## Schizosaccharomyces pombe gpd2 – Glycerol-3-phosphate dehydrogenase [NAD(+)] 2

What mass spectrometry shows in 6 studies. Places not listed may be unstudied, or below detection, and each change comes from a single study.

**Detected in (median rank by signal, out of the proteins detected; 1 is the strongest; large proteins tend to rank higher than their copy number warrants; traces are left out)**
- cultured cells [#320 of 1800 (4 studies, 310 to 500)]

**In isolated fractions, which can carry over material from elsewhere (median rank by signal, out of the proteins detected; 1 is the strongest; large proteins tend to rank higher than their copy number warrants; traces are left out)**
- cultured cells, culture medium [#760 of 2800 (1 study)]

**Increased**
- phosphate starvation for 12 h vs phosphate-replete medium [culture medium of Schizosaccharomyces pombe cells grown in defined synthetic medium for 12 h]: 1.5-fold (n=3)

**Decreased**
- phosphate-free medium for 8 h vs before starvation [Schizosaccharomyces pombe whole-cell lysates]: 1.4-fold
- phosphate-free medium for 12 h vs before starvation [Schizosaccharomyces pombe whole-cell lysates]: 1.5-fold
- phosphate-free medium for 24 h vs before starvation [Schizosaccharomyces pombe whole-cell lysates]: 1.6-fold